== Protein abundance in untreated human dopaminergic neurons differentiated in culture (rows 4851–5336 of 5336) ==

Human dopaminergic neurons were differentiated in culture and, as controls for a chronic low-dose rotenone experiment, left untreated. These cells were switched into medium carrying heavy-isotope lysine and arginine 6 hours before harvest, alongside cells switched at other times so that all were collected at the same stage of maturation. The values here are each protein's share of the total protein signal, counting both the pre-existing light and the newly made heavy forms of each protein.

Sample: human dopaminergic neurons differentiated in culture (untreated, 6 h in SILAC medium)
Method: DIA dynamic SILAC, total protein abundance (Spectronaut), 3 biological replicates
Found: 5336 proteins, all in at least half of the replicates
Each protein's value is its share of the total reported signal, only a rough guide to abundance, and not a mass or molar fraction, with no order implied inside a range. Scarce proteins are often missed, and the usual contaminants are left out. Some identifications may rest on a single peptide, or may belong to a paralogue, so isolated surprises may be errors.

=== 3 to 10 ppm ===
ABL1 Tyrosine-protein kinase ABL1
ABLIM2 Actin-binding LIM protein 2
ACAP3 Arf-GAP with coiled-coil, ANK repeat and PH domain-containing protein 3
ACSF2 Medium-chain acyl-CoA ligase ACSF2, mitochondrial
ACSL6 Long-chain-fatty-acid--CoA ligase 6
ADA Adenosine deaminase
AFTPH Aftiphilin
AGRN Agrin
AGTPBP1 Cytosolic carboxypeptidase 1
AK6 Adenylate kinase isoenzyme 6
AKTIP AKT-interacting protein
ALS2 Alsin
ANKHD1 Ankyrin repeat and KH domain-containing protein 1
ANKLE2 Ankyrin repeat and LEM domain-containing protein 2
ANTXR1 Anthrax toxin receptor 1
ANXA11 Annexin A11
APAF1 Apoptotic protease-activating factor 1
APBB2 Amyloid beta precursor protein binding family B member 2
APLP2 Amyloid beta precursor like protein 2
APTX Aprataxin
ARFGEF2 Brefeldin A-inhibited guanine nucleotide-exchange protein 2
ARHGAP23 Rho GTPase-activating protein 23
ARHGEF10L Rho guanine nucleotide exchange factor 10-like protein
ARK2N Protein ARK2N
ARL6 ADP-ribosylation factor-like protein 6
ARMC9 LisH domain-containing protein ARMC9
ARMCX2 Armadillo repeat-containing X-linked protein 2
ASCC3 Activating signal cointegrator 1 complex subunit 3
ATG101 Autophagy-related protein 101
BBS9 Protein PTHB1
BNIP3L BCL2/adenovirus E1B 19 kDa protein-interacting protein 3-like
BRAT1 Integrator complex assembly factor BRAT1
BRD7 Bromodomain-containing protein 7
BYSL Bystin
C1orf122 Uncharacterized protein C1orf122
C9orf72 Guanine nucleotide exchange factor C9orf72
CDH13 Cadherin-13
CELF6 CUGBP Elav-like family member 6
CFAP298 Cilia- and flagella-associated protein 298
CHCHD5 Coiled-coil-helix-coiled-coil-helix domain-containing protein 5
CLCN4 H(+)/Cl(-) exchange transporter 4
CLMP CXADR-like membrane protein
CNBP CCHC-type zinc finger nucleic acid binding protein
CNNM3 Metal transporter CNNM3
CNNM4 Metal transporter CNNM4
CNTNAP2 Contactin-associated protein-like 2
COG1 Conserved oligomeric Golgi complex subunit 1
COG2 Conserved oligomeric Golgi complex subunit 2
COG8 Conserved oligomeric Golgi complex subunit 8
COL19A1 Collagen alpha-1(XIX) chain
COLGALT2 Procollagen galactosyltransferase 2
COMMD1 COMM domain-containing protein 1
CSDC2 Cold shock domain-containing protein C2
DCP1B mRNA-decapping enzyme 1B
DDX18 ATP-dependent RNA helicase DDX18
DDX27 Probable ATP-dependent RNA helicase DDX27
DDX56 Probable ATP-dependent RNA helicase DDX56
DET1 DET1 homolog
DHX40 Probable ATP-dependent RNA helicase DHX40
DNAAF5 Dynein axonemal assembly factor 5
DNAJB12 DnaJ homolog subfamily B member 12
DPP6 A-type potassium channel modulatory protein DPP6
ECSIT Evolutionarily conserved signaling intermediate in Toll pathway, mitochondrial
EED Polycomb protein EED
EFNB2 Ephrin-B2
EPHA4 Ephrin type-A receptor 4
ERBIN Erbin
ESF1 ESF1 homolog
EXD2 Exonuclease 3'-5' domain-containing protein 2
FAM131B Protein FAM131B
FAM171A1 Protein FAM171A1
FAM234B Protein FAM234B
FBXL16 F-box/LRR-repeat protein 16
FBXL18 F-box/LRR-repeat protein 18
FBXL19 F-box/LRR-repeat protein 19
FBXO41 F-box only protein 41
FGD1 FYVE, RhoGEF and PH domain-containing protein 1
FLCN Folliculin
FLRT3 Leucine-rich repeat transmembrane protein FLRT3
FMN2 Formin-2
FRY Protein furry homolog
FRYL Protein furry homolog-like
GALNT1 Polypeptide N-acetylgalactosaminyltransferase 1
GATB Glutamyl-tRNA(Gln) amidotransferase subunit B, mitochondrial
GBA2 Non-lysosomal glucosylceramidase
GCLM Glutamate--cysteine ligase regulatory subunit
GFRA2 GDNF family receptor alpha-2
GNPAT Dihydroxyacetone phosphate acyltransferase
GNPNAT1 Glucosamine 6-phosphate N-acetyltransferase
GOLGB1 Golgin subfamily B member 1
GPAT4 Glycerol-3-phosphate acyltransferase 4
GPATCH11 G patch domain-containing protein 11
GPATCH8 G patch domain-containing protein 8
GPN2 GPN-loop GTPase 2
GRIA4 Glutamate receptor
GTPBP3 5-taurinomethyluridine-[tRNA] synthase subunit GTPB3, mitochondrial
GUCY1A2 Guanylate cyclase soluble subunit alpha-2
H6PD GDH/6PGL endoplasmic bifunctional protein
HDAC1 Histone deacetylase 1
HEATR1 HEAT repeat-containing protein 1
HEATR5B HEAT repeat-containing protein 5B
HECW1 E3 ubiquitin-protein ligase HECW1
HIGD1A HIG1 domain family member 1A, mitochondrial
HLA-F HLA class I histocompatibility antigen, alpha chain F
HOMER2 Homer protein homolog 2
HS2ST1 Heparan sulfate 2-O-sulfotransferase 1
HYCC2 Hyccin 2
IMP3 U3 small nucleolar ribonucleoprotein protein IMP3
ING3 Inhibitor of growth protein 3
INTS14 Integrator complex subunit 14
INTS4 Integrator complex subunit 4
INTS5 Integrator complex subunit 5
ITGB8 Integrin beta-8
KBTBD4 Kelch repeat and BTB domain-containing protein 4
KDELR1 ER lumen protein-retaining receptor 1
KHDC4 KH homology domain-containing protein 4
KIRREL1 Kin of IRRE-like protein 1
L3MBTL3 Lethal(3)malignant brain tumor-like protein 3
LDB2 LIM domain-binding protein 2
LEMD3 Inner nuclear membrane protein Man1
LGALS1 Galectin-1
LONP2 Lon protease homolog 2, peroxisomal
LRP2 Low-density lipoprotein receptor-related protein 2
LYST Lysosomal-trafficking regulator
MAD2L2 Mitotic spindle assembly checkpoint protein MAD2B
MAGI3 Membrane-associated guanylate kinase, WW and PDZ domain-containing protein 3
MAN2C1 Alpha-mannosidase 2C1
MAP3K4 Mitogen-activated protein kinase kinase kinase 4
MAP4K3 Mitogen-activated protein kinase kinase kinase kinase 3
MAPDA N6-Methyl-AMP deaminase
MAPK11 Mitogen-activated protein kinase 11
MAPK14 Mitogen-activated protein kinase 14
MAPK7 Mitogen-activated protein kinase 7
MAPKAP1 Target of rapamycin complex 2 subunit MAPKAP1
MCOLN1 Mucolipin-1
MDN1 Midasin
MIA2 Melanoma inhibitory activity protein 2
MNAT1 CDK-activating kinase assembly factor MAT1
MON1A Vacuolar fusion protein MON1 homolog A
MRPL27 Large ribosomal subunit protein bL27m
MRRF Ribosome-recycling factor, mitochondrial
MRTFB Myocardin-related transcription factor B
MSL1 Male-specific lethal 1 homolog
MTIF2 Translation initiation factor IF-2, mitochondrial
MTIF3 Translation initiation factor IF-3, mitochondrial
MYBBP1A Myb-binding protein 1A
NADSYN1 Glutamine-dependent NAD(+) synthetase
NAV3 Neuron navigator 3
NDUFAF1 Complex I intermediate-associated protein 30, mitochondrial
NECTIN3 Nectin-3
NFATC2IP NFATC2-interacting protein
NHERF2 Na(+)/H(+) exchange regulatory cofactor NHE-RF2
NOL3 Nucleolar protein 3
NOL6 Nucleolar protein 6
NR2C2 Nuclear receptor subfamily 2 group C member 2
NSD3 Histone-lysine N-methyltransferase NSD3
NUDT12 NAD-capped RNA hydrolase NUDT12
OPHN1 Oligophrenin-1
OSBPL1A Oxysterol-binding protein-related protein 1
PAWR PRKC apoptosis WT1 regulator protein
PCF11 Pre-mRNA cleavage complex 2 protein Pcf11
PCID2 PCI domain-containing protein 2
PCSK1 Neuroendocrine convertase 1
PDK3 [Pyruvate dehydrogenase (acetyl-transferring)] kinase isozyme 3, mitochondrial
PDZD11 PDZ domain-containing protein 11
PDZD8 PDZ domain-containing protein 8
PHIP PH-interacting protein
PHLDA1 Pleckstrin homology-like domain family A member 1
PI4KB Phosphatidylinositol 4-kinase beta
PIAS1 E3 SUMO-protein ligase PIAS1
PIAS2 E3 SUMO-protein ligase PIAS2
PIK3CD Phosphatidylinositol 4,5-bisphosphate 3-kinase catalytic subunit delta isoform
PIKFYVE 1-phosphatidylinositol 3-phosphate 5-kinase
PJA1 E3 ubiquitin-protein ligase Praja-1
PJA2 E3 ubiquitin-protein ligase Praja-2
PNKD Probable thioesterase PNKD
PNMA8B Paraneoplastic antigen-like protein 8B
POU3F2 POU domain, class 3, transcription factor 2
PPHLN1 Periphilin-1
PRPS2 Phosphoribosyl pyrophosphate synthetase 2
PRSS23 Serine protease 23
PTOV1 Prostate tumor-overexpressed gene 1 protein
PTPN2 Tyrosine-protein phosphatase non-receptor type 2
PUS7 Pseudouridylate synthase 7 homolog
PYGL Glycogen phosphorylase, liver form
PYGO2 Pygopus homolog 2
QPCTL Glutaminyl-peptide cyclotransferase-like protein
RAB11FIP2 Rab11 family-interacting protein 2
RAB28 Ras-related protein Rab-28
RAB31 Ras-related protein Rab-31
RASA3 Ras GTPase-activating protein 3
RCAN1 Calcipressin-1
REEP6 Receptor expression-enhancing protein 6
RFC3 Replication factor C subunit 3
RIC8B Chaperone Ric-8B
RILPL1 RILP-like protein 1
RPP14 Ribonuclease P protein subunit p14
RSBN1L Lysine-specific demethylase RSBN1L
RTF2 Replication termination factor 2
RTL8A Retrotransposon Gag-like protein 8A
SAMD4B Protein Smaug homolog 2
SCD Stearoyl-CoA desaturase
SDK2 Protein sidekick-2
SEC22A Vesicle-trafficking protein SEC22a
SELENON Selenoprotein N
SEMA4B Semaphorin-4B
SEMA7A Semaphorin-7A
SENP7 Sentrin-specific protease 7
SERPINB1 Leukocyte elastase inhibitor
SFSWAP Splicing factor, suppressor of white-apricot homolog
SFT2D3 Vesicle transport protein SFT2C
SH3BP5L SH3 domain-binding protein 5-like
SH3KBP1 SH3 domain-containing kinase-binding protein 1
SH3RF1 E3 ubiquitin-protein ligase SH3RF1
SHB SH2 domain-containing adapter protein B
SHC2 SHC-transforming protein 2
SLC1A1 Excitatory amino acid transporter 3
SLC1A5 Neutral amino acid transporter B(0)
SLC23A2 Solute carrier family 23 member 2
SLC25A20 Mitochondrial carnitine/acylcarnitine carrier protein
SLC35B2 Adenosine 3'-phospho 5'-phosphosulfate transporter 1
SLC5A6 Sodium-dependent multivitamin transporter
SLC7A1 High affinity cationic amino acid transporter 1
SNIP1 Smad nuclear-interacting protein 1
SORL1 Sortilin-related receptor
SPATS2 Spermatogenesis-associated serine-rich protein 2
SPIRE1 Protein spire homolog 1
SUFU Suppressor of fused homolog
SYT11 Synaptotagmin-11
TAF5 Transcription initiation factor TFIID subunit 5
TAF5L TAF5-like RNA polymerase II p300/CBP-associated factor-associated factor 65 kDa subunit 5L
TAF7 Transcription initiation factor TFIID subunit 7
TARS2 Threonine--tRNA ligase, mitochondrial
TGFBR1 TGF-beta receptor type-1
THEM4 Acyl-coenzyme A thioesterase THEM4
TLK2 Serine/threonine-protein kinase tousled-like 2
TMEM120A Transmembrane protein 120A
TMEM256 Transmembrane protein 256
TMEM41B Transmembrane protein 41B
TNRC6B Trinucleotide repeat-containing gene 6B protein
TRAPPC11 Trafficking protein particle complex subunit 11
TRIM13 E3 ubiquitin-protein ligase TRIM13
TRIM26 Tripartite motif-containing protein 26
TRIP12 E3 ubiquitin-protein ligase TRIP12
TRMT11 tRNA (guanine(10)-N(2))-methyltransferase TRMT11
TRMT1L tRNA (guanine(27)-N(2))-dimethyltransferase
TRMT6 tRNA (adenine(58)-N(1))-methyltransferase non-catalytic subunit TRM6
TRMT61A tRNA (adenine(58)-N(1))-methyltransferase catalytic subunit TRMT61A
TSC22D4 TSC22 domain family protein 4
TSPYL4 Testis-specific Y-encoded-like protein 4
TTC27 Tetratricopeptide repeat protein 27
UBE2J1 Ubiquitin-conjugating enzyme E2 J1
UCK1 Uridine-cytidine kinase 1
UCKL1 Uridine-cytidine kinase-like 1
ULK3 Serine/threonine-protein kinase ULK3
UTP14A U3 small nucleolar RNA-associated protein 14 homolog A
VAMP7 Vesicle-associated membrane protein 7
WARS2 Tryptophan--tRNA ligase, mitochondrial
WDR3 WD repeat-containing protein 3
XRN1 5'-3' exoribonuclease 1
ZBTB10 Zinc finger and BTB domain-containing protein 10
ZDHHC5 Palmitoyltransferase ZDHHC5
ZGPAT Zinc finger CCCH-type with G patch domain-containing protein
ZKSCAN1 Zinc finger protein with KRAB and SCAN domains 1
ZNF24 Zinc finger protein 24
ZNF316 Zinc finger protein 316
ZNF358 Zinc finger protein 358
ZNF423 Zinc finger protein 423
ZYG11B Protein zyg-11 homolog B

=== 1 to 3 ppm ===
ABCB10 ATP-binding cassette sub-family B member 10, mitochondrial
ABTB2 Ankyrin repeat and BTB/POZ domain-containing protein 2
AHCTF1 Protein ELYS
AKAP17A A-kinase anchor protein 17A
AMOTL2 Angiomotin-like protein 2
AP4B1 AP-4 complex subunit beta-1
ARFRP1 ADP-ribosylation factor-related protein 1
ARHGAP44 Rho GTPase-activating protein 44
ARHGEF18 Rho guanine nucleotide exchange factor 18
ARID4B AT-rich interactive domain-containing protein 4B
ARL5A ADP-ribosylation factor-like protein 5A
ARPC1B Actin-related protein 2/3 complex subunit 1B
ATAD2B ATPase family AAA domain-containing protein 2B
ATG9A Autophagy-related protein 9A
B3GALT6 Beta-1,3-galactosyltransferase 6
B4GALNT1 Beta-1,4 N-acetylgalactosaminyltransferase 1
BACH1 Transcription regulator protein BACH1
BBS2 BBSome complex member BBS2
BET1 BET1 homolog
BICD2 Protein bicaudal D homolog 2
BID BH3-interacting domain death agonist
BSN Protein bassoon
CACNA2D1 Voltage-dependent calcium channel subunit alpha-2/delta-1
CAMKK1 Calcium/calmodulin-dependent protein kinase kinase 1
CASP6 Caspase-6
CC2D1A Coiled-coil and C2 domain-containing protein 1A
CCNT1 Cyclin-T1
CCP110 Centriolar coiled-coil protein of 110 kDa
CDC123 Cell division cycle protein 123 homolog
CDH11 Cadherin-11
CHD1L Chromodomain-helicase-DNA-binding protein 1-like
CHL1 Neural cell adhesion molecule L1-like protein
CHUK Inhibitor of nuclear factor kappa-B kinase subunit alpha
CLSTN3 Calsyntenin-3
CNOT8 CCR4-NOT transcription complex subunit 8
COA5 Cytochrome c oxidase assembly factor 5
COX11 Cytochrome c oxidase assembly protein COX11, mitochondrial
CPNE5 Copine-5
CUL7 Cullin-7
CUX1 Homeobox protein cut-like 1
CYTH1 Cytohesin-1
DGKI Diacylglycerol kinase iota
DHX8 ATP-dependent RNA helicase DHX8
DMXL1 DmX-like protein 1
DNMT1 DNA (cytosine-5)-methyltransferase 1
DPAGT1 UDP-N-acetylglucosamine--dolichyl-phosphate N-acetylglucosaminephosphotransferase
DPY19L3 Protein C-mannosyl-transferase DPY19L3
EPC1 Enhancer of polycomb homolog 1
EPC2 Enhancer of polycomb homolog 2
EPPK1 Epiplakin
ERCC2 General transcription and DNA repair factor IIH helicase subunit XPD
FAAH Fatty-acid amide hydrolase 1
FAM120A Constitutive coactivator of PPAR-gamma-like protein 1
FAM234A Protein FAM234A
FCSK L-fucose kinase
FEM1B Protein fem-1 homolog B
FHIP1B FHF complex subunit HOOK-interacting protein 1B
FPGT Fucose-1-phosphate guanylyltransferase
FRRS1L DOMON domain-containing protein FRRS1L
FZD3 Frizzled-3
GABRB3 Gamma-aminobutyric acid receptor subunit beta-3
GAREM1 GRB2-associated and regulator of MAPK protein 1
GCC2 GRIP and coiled-coil domain-containing protein 2
GEMIN4 Gem-associated protein 4
GEMIN6 Gem-associated protein 6
GFM2 Ribosome-releasing factor 2, mitochondrial
GGACT Gamma-glutamylaminecyclotransferase
GIGYF1 GRB10-interacting GYF protein 1
GOLGA5 Golgin subfamily A member 5
GSTCD Glutathione S-transferase C-terminal domain-containing protein
GUF1 Translation factor GUF1, mitochondrial
HACD2 Very-long-chain (3R)-3-hydroxyacyl-CoA dehydratase 2
HEATR6 HEAT repeat-containing protein 6
HERC2 E3 ubiquitin-protein ligase HERC2
HIRIP3 HIRA-interacting protein 3
HMCES Abasic site processing protein HMCES
HOXA3/HOXB3/HOXD3 Homeobox protein Hox-A3
ING1 Inhibitor of growth protein 1
ITGA2 Integrin alpha-2
ITM2B Integral membrane protein 2B
JAKMIP2 Janus kinase and microtubule-interacting protein 2
JMY Junction-mediating and -regulatory protein
KCTD7 BTB/POZ domain-containing protein KCTD7
KDM5B Lysine-specific demethylase 5B
KMT2A Histone-lysine N-methyltransferase 2A
LARP6 La-related protein 6
LIG4 DNA ligase 4
LONRF2 LON peptidase N-terminal domain and RING finger protein 2
LPL Lipoprotein lipase
LPP Lipoma-preferred partner
MAGED1 Melanoma-associated antigen D1
MALT1 Mucosa-associated lymphoid tissue lymphoma translocation protein 1
MAN2A2 Alpha-mannosidase 2x
MED12 Mediator of RNA polymerase II transcription subunit 12
MED24 Mediator of RNA polymerase II transcription subunit 24
MFGE8 Lactadherin
MGAT5 Alpha-1,6-mannosylglycoprotein 6-beta-N-acetylglucosaminyltransferase A
MMGT1 ER membrane protein complex subunit 5
MNT Max-binding protein MNT
MORF4L1 Mortality factor 4-like protein 1
MRFAP1 MORF4 family-associated protein 1
MTMR14 Phosphatidylinositol-3,5-bisphosphate 3-phosphatase MTMR14
MZT1 Mitotic-spindle organizing protein 1
NABP2 SOSS complex subunit B1
NMD3 60S ribosomal export protein NMD3
NOP9 Nucleolar protein 9
NRDE2 Nuclear exosome regulator NRDE2
NSMCE4A Non-structural maintenance of chromosomes element 4 homolog A
NSUN5 28S rRNA (cytosine-C(5))-methyltransferase
OTUD4 OTU domain-containing protein 4
OXSM 3-oxoacyl-[acyl-carrier-protein] synthase, mitochondrial
PAN3 PAN2-PAN3 deadenylation complex subunit PAN3
PANK2 Pantothenate kinase 2, mitochondrial
PCDH10 Protocadherin-10
PDE1B Dual specificity calcium/calmodulin-dependent 3',5'-cyclic nucleotide phosphodiesterase 1B
PGBD5 PiggyBac transposable element-derived protein 5
PGS1 CDP-diacylglycerol--glycerol-3-phosphate 3-phosphatidyltransferase, mitochondrial
PHF3 PHD finger protein 3
PHKB Phosphorylase b kinase regulatory subunit beta
PLOD2 Procollagen-lysine,2-oxoglutarate 5-dioxygenase 2
PLPP3 Phospholipid phosphatase 3
PNPLA4 Patatin-like phospholipase domain-containing protein 4
POLG2 DNA polymerase subunit gamma-2
POLR3E DNA-directed RNA polymerase III subunit RPC5
POP1 Ribonucleases P/MRP protein subunit POP1
PPP1R16A Protein phosphatase 1 regulatory subunit 16A
PRKCZ Protein kinase C zeta type
PRR12 Proline-rich protein 12
PRR3 Proline-rich protein 3
PSMG2 Proteasome assembly chaperone 2
RAD54L2 Helicase ARIP4
RALGAPA2 Ral GTPase-activating protein subunit alpha-2
RAPGEF4 Rap guanine nucleotide exchange factor 4
RBM19 Probable RNA-binding protein 19
RC3H1 Roquin-1
REPIN1 DNA-binding protein REPIN1
RFT1 Man(5)GlcNAc(2)-PP-dolichol translocation protein RFT1
RFTN1 Raftlin
RICTOR Rapamycin-insensitive companion of mTOR
RP9 Retinitis pigmentosa 9 protein
RPF2 Ribosome production factor 2 homolog
RPS6KA2 Ribosomal protein S6 kinase alpha-2
RRM2B Ribonucleoside-diphosphate reductase subunit M2 B
RRP8 Ribosomal RNA-processing protein 8
RXRB Retinoic acid receptor RXR-beta
SBNO1 Protein strawberry notch homolog 1
SCAP Sterol regulatory element-binding protein cleavage-activating protein
SCRN2 Secernin-2
SCYL3 Protein-associating with the carboxyl-terminal domain of ezrin
SDE2 Splicing regulator SDE2
SDHAF2 Succinate dehydrogenase assembly factor 2, mitochondrial
SELENOS Selenoprotein S
SLC30A1 Proton-coupled zinc antiporter SLC30A1
SLC35E1 Solute carrier family 35 member E1
SLC6A1 Sodium- and chloride-dependent GABA transporter 1
SLITRK5 SLIT and NTRK-like protein 5
SMCR8 Guanine nucleotide exchange protein SMCR8
SMG5 Nonsense-mediated mRNA decay factor SMG5
SMIM13 Small integral membrane protein 13
SOX2 Transcription factor SOX-2
SPG11 Spatacsin
SPIN2B Spindlin-2B
STXBP5L Syntaxin-binding protein 5-like
SULT4A1 Sulfotransferase 4A1
SUPT3H Transcription initiation protein SPT3 homolog
TAF6 Transcription initiation factor TFIID subunit 6
TANGO6 Transport and Golgi organization protein 6 homolog
TASOR Protein TASOR
TATDN3 Deoxyribonuclease TATDN3
TDRD3 Tudor domain-containing protein 3
TMEM14C Transmembrane protein 14C
TMEM177 Transmembrane protein 177
TMTC3 Protein O-mannosyl-transferase TMTC3
TPBG Trophoblast glycoprotein
TRAPPC14 Trafficking protein particle complex subunit 14
TRIAP1 TP53-regulated inhibitor of apoptosis 1
TRIM9 E3 ubiquitin-protein ligase TRIM9
TSEN34 tRNA-splicing endonuclease subunit Sen34
TTYH1 Protein tweety homolog 1
UBASH3B Ubiquitin-associated and SH3 domain-containing protein B
UGCG Ceramide glucosyltransferase
UHRF2 E3 ubiquitin-protein ligase UHRF2
UNC45A Protein unc-45 homolog A
URI1 Unconventional prefoldin RPB5 interactor 1
USP34 Ubiquitin carboxyl-terminal hydrolase 34
USP35 Ubiquitin carboxyl-terminal hydrolase 35
UTP15 U3 small nucleolar RNA-associated protein 15 homolog
VAMP4 Vesicle-associated membrane protein 4
VAV3 Guanine nucleotide exchange factor VAV3
WDR20 WD repeat-containing protein 20
WDR59 GATOR2 complex protein WDR59
WRAP53 Telomerase Cajal body protein 1
XPNPEP3 Xaa-Pro aminopeptidase 3
YRDC Threonylcarbamoyl-AMP synthase
ZER1 Protein zer-1 homolog
ZFP91 E3 ubiquitin-protein ligase ZFP91
ZFYVE27 Protrudin
ZFYVE9 Zinc finger FYVE domain-containing protein 9
ZNF318 Zinc finger protein 318
ZNF608 Zinc finger protein 608
ZNRF1 E3 ubiquitin-protein ligase ZNRF1

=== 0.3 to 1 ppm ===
AP5B1 AP-5 complex subunit beta-1
BAP1 Ubiquitin carboxyl-terminal hydrolase BAP1
CHCHD7 Coiled-coil-helix-coiled-coil-helix domain-containing protein 7
CPEB4 Cytoplasmic polyadenylation element-binding protein 4
DAB1 Disabled homolog 1
DOP1A Protein DOP1A
GRIA1 Glutamate receptor 1
LIG1 DNA ligase 1
MGMT Methylated-DNA--protein-cysteine methyltransferase
MLLT1 Protein ENL
NPRL3 GATOR1 complex protein NPRL3
NVL Nuclear valosin-containing protein-like
PAXIP1 PAX-interacting protein 1
RNF31 E3 ubiquitin-protein ligase RNF31
SLAIN1 SLAIN motif family member 1
YAP1 Transcriptional coactivator YAP1